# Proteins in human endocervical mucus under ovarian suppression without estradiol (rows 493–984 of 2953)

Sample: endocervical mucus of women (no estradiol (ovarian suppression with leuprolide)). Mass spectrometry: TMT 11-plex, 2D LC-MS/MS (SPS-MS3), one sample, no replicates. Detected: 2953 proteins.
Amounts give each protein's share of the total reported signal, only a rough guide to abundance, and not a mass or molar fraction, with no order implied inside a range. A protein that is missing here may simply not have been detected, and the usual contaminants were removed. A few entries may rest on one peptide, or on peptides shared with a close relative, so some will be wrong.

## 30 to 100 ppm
gene name,accession
AARS1,P49588
ACAA1,P09110
ACAA2,P42765
ACADVL,P49748
ACO2,Q99798
ACTR1A,P61163
ADA,P00813
ADK,P55263
ADSS2,P30520
AFG3L2,Q9Y4W6
AGL,P35573
AGRN,O00468
AHCYL1,O43865
AIF1,P55008
AK2,P54819
AKR1C4,P17516
ALDH1A1,P00352
ALDH2,P05091
ALDH3A1,P30838
ALDH7A1,P49419
ALDH9A1,P49189
ALDOC,P09972
ALOX12,P18054
AMPD3,Q01432
ANP32A,P39687
ANPEP,P15144
ANXA7,P20073
AP1B1,Q10567
AP1G1,O43747
APEH,P13798
APEX1,P27695
APOC3,P02656
ARF4,P18085
ARF5,P84085
ARF6,P62330
ARHGAP1,Q07960
ARL6IP5,O75915
ASRGL1,Q7L266
ATIC,P31939
ATL3,Q6DD88
ATP5F1C,P36542
ATP5PD,O75947
ATP5PO,P48047
ATP6V0D1,P61421
ATP6V1C1,P21283
ATP6V1E1,P36543
B4GALT1,P15291
BAIAP2,Q9UQB8
BAIAP2L1,Q9UHR4
BANF1,O75531
BLVRB,P30043
BPNT1,O95861
BZW1,Q7L1Q6
C1QC,P02747
C4B,P0C0L5
C6,P13671
C7,P10643
C8A,P07357
C8B,P07358
C8G,P07360
CA2,P00918
CACYBP,Q9HB71
CALU,O43852
CAPNS1,P04632
CAST,P20810
CBR1,P16152
CBX3,Q13185
CD177,Q8N6Q3
CD44,P16070
CD47,Q08722
CD55,P08174
CDC37,Q16543
CFD,P00746
CHCHD3,Q9NX63
CHGA,P10645
CKAP4,Q07065
CKMT1A,P12532
CLEC3B,P05452
CLIC3,O95833
CLIC4,Q9Y696
CLIC5,Q9NZA1
CLIC6,Q96NY7
CLTA,P09496
CLTB,P09497
CNP,P09543
COL6A1,P12109
COPG2,Q9UBF2
COPS4,Q9BT78
CORO1B,Q9BR76
CORO1C,Q9ULV4
COX5A,P20674
COX6B1,P14854
CRYAB,P02511
CRYZ,Q08257
CSE1L,P55060
CST6,Q15828
CTNNA1,P35221
CTSA,P10619
CTSZ,Q9UBR2
CTTN,Q14247
CUTA,O60888
CYB5R3,P00387
CYFIP1,Q7L576
DARS1,P14868
DBI,P07108
DBNL,Q9UJU6
DCTN1,Q14203
DCTN2,Q13561
DCTN3,O75935
DDOST,P39656
DDX1,Q92499
DDX17,Q92841
DDX39B,Q13838
DDX3X,O00571
DECR1,Q16698
DIAPH1,O60610
DLD,P09622
DNAJC3,Q13217
DNAJC5,Q9H3Z4
DNM2,P50570
DPP3,Q9NY33
DPYSL2,Q16555
DSG3,P32926
DSTN,P60981
ECHS1,P30084
EEF1B2,P24534
EEF1D,P29692
EHD4,Q9H223
EIF2S1,P05198
EIF2S3,P41091
EIF3A,Q14152
EIF3B,P55884
EIF3C,Q99613
EIF3J,O75822
EIF3L,Q9Y262
EIF4A2,Q14240
EIF4G2,P78344
EIF5B,O60841
ELOB,Q15370
ELOC,Q15369
EPHX1,P07099
EPRS1,P07814
EPS8L1,Q8TE68
EPS8L2,Q9H6S3
ERMP1,Q7Z2K6
ERP44,Q9BS26
ESYT1,Q9BSJ8
ETF1,P62495
ETFA,P13804
ETFB,P38117
EWSR1,Q01844
FAM3C,Q92520
FBLN1,P23142
FDPS,P14324
FH,P07954
FKBP1A,P62942
FKBP4,Q02790
FLII,Q13045
GALE,Q14376
GALNT6,Q8NCL4
GALNT7,Q86SF2
GARS1,P41250
GCN1,Q92616
GDI1,P31150
GFPT1,Q06210
GGH,Q92820
GLG1,Q92896
GLO1,Q04760
GLOD4,Q9HC38
GLTP,Q9NZD2
GLUL,P15104
GM2A,P17900
GMDS,O60547
GNAS,Q5JWF2
GNPDA1,P46926
GNS,P15586
GOLM1,Q8NBJ4
GPD2,P43304
GRB2,P62993
GSR,P00390
GSS,P48637
GUSB,P08236
GYS1,P13807
H1-10,Q92522
H3C1,P68431
H3C15,Q71DI3
HACD3,Q9P035
HADH,Q16836
HDGF,P51858
HDLBP,Q00341
HINT1,P49773
HLA-DRA,P01903
HM13,Q8TCT9
HMGA1,P17096
HNRNPA1,P09651
HNRNPA3,P51991
HNRNPD,Q14103
HNRNPL,P14866
HNRNPM,P52272
HNRNPR,O43390
HNRNPUL2,Q1KMD3
HPGD,P15428
HSD17B10,Q99714
HSPA4L,O95757
HSPH1,Q92598
IDE,P14735
IFI16,Q16666
IGFALS,P35858
IGFBP3,P17936
IGHV3-15,A0A0B4J1V0
IGHV3-74,A0A0B4J1X5
IGHV3-9,P01782
IGHV3OR16-12,A0A075B7B8
IGKV3D-20,A0A0C4DH25
IGLV7-43,P04211
ILF2,Q12905
ILK,Q13418
IPO7,O95373
IST1,P53990
ITGB1,P05556
ITIH1,P19827
KARS1,Q15046
KLC1,Q07866
KLK10,O43240
KLK11,Q9UBX7
KLKB1,P03952
KTN1,Q86UP2
LAMA3,Q16787
LAMB3,Q13751
LAMP1,P11279
LASP1,Q14847
LGALS7,P47929
LMAN2,Q12907
LMNB2,Q03252
LRBA,P50851
LRRC59,Q96AG4
LSP1,P33241
LYN,P07948
MAN2A1,Q16706
MAN2B1,O00754
MANF,P55145
MAP2K3,P46734
MAPK1,P28482
MAPK14,Q16539
MAPRE1,Q15691
MARCKS,P29966
MCU,Q8NE86
ME1,P48163
ME2,P23368
MGLL,Q99685
MIF,P14174
MMP7,P09237
MOB1B,Q7L9L4
MTAP,Q13126
MTHFD1,P11586
MTPN,P58546
MYO1C,O00159
MYO1D,O94832
MYO6,Q9UM54
NACA,E9PAV3
NAPA,P54920
NAPRT,Q6XQN6
NCCRP1,Q6ZVX7
NCKAP1,Q9Y2A7
NDUFS1,P28331
NHERF1,O14745
NIT2,Q9NQR4
NONO,Q15233
NSF,P46459
NT5C2,P49902
NT5C3A,Q9H0P0
NUCB1,Q02818
NUDC,Q9Y266
NUDT5,Q9UKK9
OLA1,Q9NTK5
OSBP,P22059
OSTF1,Q92882
OTUB1,Q96FW1
P0DN76,P0DN76
PA2G4,Q9UQ80
PABPC1,P11940
PACSIN2,Q9UNF0
PAFAH1B1,P43034
PAICS,P22234
PAK2,Q13177
PAPSS2,O95340
PCBD1,P61457
PCBP1,Q15365
PCMT1,P22061
PCYOX1,Q9UHG3
PDCD5,O14737
PDCD6,O75340
PFKL,P17858
PFKP,Q01813
PGLS,O95336
PGLYRP2,Q96PD5
PGM2,Q96G03
PHB1,P35232
PHB2,Q99623
PHGDH,O43175
PITPNB,P48739
PKP3,Q9Y446
PODXL,O00592
POF1B,Q8WVV4
PPA1,Q15181
PPIF,P30405
PRDX4,Q13162
PREP,P48147
PRKCSH,P14314
PRMT1,Q99873
PRRC1,Q96M27
PSMA2,P25787
PSMA5,P28066
PSMB1,P20618
PSMB4,P28070
PSMB5,P28074
PSMB8,P28062
PSMC1,P62191
PSMC2,P35998
PSMC3,P17980
PSMC4,P43686
PSMC5,P62195
PSMC6,P62333
PSMD1,Q99460
PSMD11,O00231
PSMD13,Q9UNM6
PSMD2,Q13200
PSMD3,O43242
PSMD7,P51665
PTBP1,P26599
PTGDS,P41222
PTGES3,Q15185
PTPN6,P29350
PXDN,Q92626
PYCARD,Q9ULZ3
PYGB,P11216
PZP,P20742
QARS1,P47897
RAB14,P61106
RAB18,Q9NP72
RAB1A,P62820
RAB1B,Q9H0U4
RAB21,Q9UL25
RAB5C,P51148
RAB8A,P61006
RAD23B,P54727
RALY,Q9UKM9
RARS1,P54136
RBP4,P02753
RCN1,Q15293
RDX,P35241
REEP5,Q00765
RETN,Q9HD89
RHOA,P61586
RHOG,P84095
RO60,P10155
RP2,O75695
RPL10,P27635
RPL11,P62913
RPL12,P30050
RPL13A,P40429
RPL23A,P62750
RPL30,P62888
RPL31,P62899
RPL36A,P83881
RPL4,P36578
RPL6,Q02878
RPL7,P18124
RPL7A,P62424
RPLP2,P05387
RPS11,P62280
RPS12,P25398
RPS13,P62277
RPS16,P62249
RPS17,P08708
RPS18,P62269
RPS19,P39019
RPS20,P60866
RPS23,P62266
RPS24,P62847
RPS6KA3,P51812
RPS7,P62081
RPS8,P62241
RPSA,P08865
RRBP1,Q9P2E9
RTCB,Q9Y3I0
RTN1,Q16799
RTN3,O95197
RTN4,Q9NQC3
RUVBL1,Q9Y265
RUVBL2,Q9Y230
S100A10,P60903
S100A2,P29034
SAA4,P35542
SACM1L,Q9NTJ5
SAMHD1,Q9Y3Z3
SAR1A,Q9NR31
SARS1,P49591
SCIN,Q9Y6U3
SCP2,P22307
SDCBP,O00560
SEC31A,O94979
SEPTIN2,Q15019
SEPTIN9,Q9UHD8
SERPINA7,P05543
SERPINB11,Q96P15
SERPINB13,Q9UIV8
SERPINB8,P50452
SERPINB9,P50453
SERPINE2,P07093
SET,Q01105
SF3B3,Q15393
SH3BGRL3,Q9H299
SIGLEC5,O15389
SKAP2,O75563
SKP1,P63208
SLC25A1,P53007
SLC25A24,Q6NUK1
SLC25A3,Q00325
SLC44A2,Q8IWA5
SLK,Q9H2G2
SND1,Q7KZF4
SNRNP200,O75643
SNRPB,P14678
SNRPD2,P62316
SOD1,P00441
SORD,Q00796
SPCS2,Q15005
SPINK5,Q9NQ38
SRI,P30626
SRP14,P37108
SRSF1,Q07955
SSB,P05455
STAT1,P42224
STRAP,Q9Y3F4
STT3B,Q8TCJ2
STXBP2,Q15833
SULT2B1,O00204
SYK,P43405
SYNCRIP,O60506
TARS1,P26639
TCN1,P20061
TES,Q9UGI8
TFRC,P02786
THBS1,P07996
THEM6,Q8WUY1
TM9SF2,Q99805
TMED10,P49755
TMED2,Q15363
TMED9,Q9BVK6
TMOD3,Q9NYL9
TOP1,P11387
TOR1AIP1,Q5JTV8
TP53I3,Q53FA7
TPP1,O14773
TPP2,P29144
TPPP3,Q9BW30
TPT1,P13693
TRIM28,Q13263
TRIM29,Q14134
TSG101,Q99816
TSN,Q15631
TUBA4A,P68366
TWF2,Q6IBS0
UBA6,A0AVT1
UBE2L3,P68036
UBE2N,P61088
UBE2V1,Q13404
UGDH,O60701
UGGT1,Q9NYU2
UNC13D,Q70J99
UNC45A,Q9H3U1
UPP1,Q16831
UQCRC1,P31930
UQCRC2,P22695
USP14,P54578
USP5,P45974
VAPA,Q9P0L0
VARS1,P26640
VASP,P50552
VDAC1,P21796
VDAC3,Q9Y277
VPS13C,Q709C8
VPS26A,O75436
VPS29,Q9UBQ0
VPS35,Q96QK1
WARS1,P23381
XPO1,O14980
XPO7,Q9UIA9
YKT6,O15498
YWHAG,P61981
YWHAQ,P27348